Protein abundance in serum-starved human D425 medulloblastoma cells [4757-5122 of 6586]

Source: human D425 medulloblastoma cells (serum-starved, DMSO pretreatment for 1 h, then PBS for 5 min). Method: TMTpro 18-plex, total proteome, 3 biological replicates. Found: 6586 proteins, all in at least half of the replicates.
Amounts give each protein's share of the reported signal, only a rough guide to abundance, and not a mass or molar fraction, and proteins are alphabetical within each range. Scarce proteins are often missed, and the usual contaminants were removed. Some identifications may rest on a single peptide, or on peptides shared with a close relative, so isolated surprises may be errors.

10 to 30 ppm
ADISSP; AKAP11; ALKBH1; ALMS1; AP3M2; AP4M1; APC; BAG5; BRF1; C9orf72; CCNY; CD276; CENPI; CHD9; CLDND1; COX14; COX18; CRADD; CREB1; DENND11; DHX35.
DNM1; EIF4EBP2; ELMO2; EMSY; ESS2; FABP6; FARP2; GAGE13; GALK2; GCA; GTPBP6; HINT3; KCTD15; KIDINS220; LMBR1; LRTM1; MED13; MED6; MEIS1; MINDY3; MOCS1.
MTX3; N4BP2; NF2; NFRKB; NGLY1; NKAP; NRDE2; OSTM1; PEX1; PEX5; PKMYT1; POLR1D; POU4F2; PPP6R1; PRAF2; PREX1; PRPF38A; PRR14L; PTPN21; RSAD1; SCAI.
SCAMP2; SCAPER; SLC25A26; SNRPE; SNX15; SPIRE1; STX12; SUMO3; TAF1C; TBC1D22A; TDRKH; TEX2; TRAPPC10; TRIT1; TRMT11; TRPS1; TRUB2; TSEN54; TSPAN31; TUBB2A; VKORC1L1.
VPS37C; VPS50.

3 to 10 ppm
ACOT13; AGPAT5; AGTPBP1; AGTRAP; AIDA; AKR1C1; ANP32B; ANP32E; APBB2; APH1A.
APOOL; ARIH1; ARL5B; ARMCX3; ARMCX5; ATAD1; ATG13; ATP6AP1; ATP6V1G2; ATP7B.
ATPAF1; ATPAF2; B2M; BAP1; BBC3; BRCA1; BRCC3; BRK1; C12orf57; C1orf50.
C2CD5; CAMKK2; CAMLG; CCNB2; CD99; CDC45; CDK11A; CELF3; CEND1; CENPS.
CEP112; CEP76; CFAP36; CFAP97; CHFR; CHKA; CHKB; CLP1; CLUAP1; CMTR2.
COMMD9; COMT; COX16; CPT1A; CSRP2; CSTF2T; CTAG2; CTDSPL2; CTSH; DCP2.
DCTN6; DCUN1D3; DCUN1D5; DDX19B; DDX59; DHRS13; DLGAP4; DMXL2; DNAAF2; DNAJB12.
DNAJB2; DPH7; DPY19L4; DVL3; DYNC2H1; DYNLRB1; EDEM3; EMC3; EML2; EPC1.
EPC2; EPM2AIP1; ERGIC3; ERI1; FAH; FAM168A; FAM171A1; FASTKD1; FBXL15; FBXO7.
FOXO1; FPGT; GAN; GGA1; GLB1; GLCCI1; GMEB2; GNB2; GPATCH1; GPR89B.
GPT2; GPX4; GRAMD1A; GTF2H1; GTF2H3; GXYLT1; H1-0; HABP4; HDDC2; HEATR5A.
HMGCR; HS2ST1; INF2; INHBE; INTS14; ITFG2; ITPKC; JUND; KCTD10; KDM6A.
KGD4; KHDRBS3; KIAA0319L; KIAA1191; KIF7; KIRREL1; KLHL18; LAMTOR5; LIMK2; LIN54.
LRRC20; LSM4; LZTR1; MAF1; MAN2C1; MAP2K3; MAP7; MAPK12; MBLAC2; METTL8.
MICU2; MIS18A; MOCS2; MRPL52; MTAP; MTHFSD; MYCN; NAA30; NAP1L5; NARF.
NAV1; NCK2; NDST1; NEDD4; NEK1; NELFCD; NEUROD1; NHEJ1; NKIRAS1; NKIRAS2.
NKX2-4; NME6; NR2C2AP; NSD1; NUFIP1; NUMBL; PARP2; PAXIP1; PCGF1; PCYOX1L.
PDCD2; PDE1C; PDE3B; PDSS2; PDZD8; PEX14; PGM2L1; PHC3; PHF23; PKP4.
PLA2G6; POMK; PPFIBP1; PPP3CC; PRKX; PRNP; PROCR; PRTFDC1; PSMC3IP; PTDSS1.
PTP4A2; PTPN12; RAB2B; RAD1; RAP1A; RBM41; RBMS1; RBSN; RC3H1; REXO1.
RFT1; RFX1; RILPL1; RINT1; RLIM; RMC1; RMND5A; RNF123; RNF185; RNF41.
RPS6KA5; RRM2B; RRN3; SALL2; SAMD1; SAMD4B; SCD5; SETMAR; SIRT5; SLC37A4.
SLC46A1; SLC5A6; SNTA1; SNX29; SP3; SRP19; STARD7; STK24; STX16; STX17.
SURF1; SUV39H1; SVIP; TAF6L; TANGO6; TARBP1; TBC1D9B; TECPR1; TFAP4; THEM4.
TMEM65; TNFRSF10B; TPPP3; TRADD; TRAPPC1; TRAPPC2L; TSC2; TSEN34; TSSC4; TTYH3.
TUBB3; TUBGCP4; TWNK; TXN2; TYW3; UBE2F; UBE2G2; UBQLN1; UBR2; UXT.
VAV2; VIPAS39; WDFY1; WDR24; WDR62; WDR83; WDSUB1; WNK3; YAE1; YPEL5.
ZC2HC1A; ZCCHC9; ZDHHC17; ZMAT4; ZNF143; ZNF384; ZNF428; ZNF658B; ZNF691; ZNF771.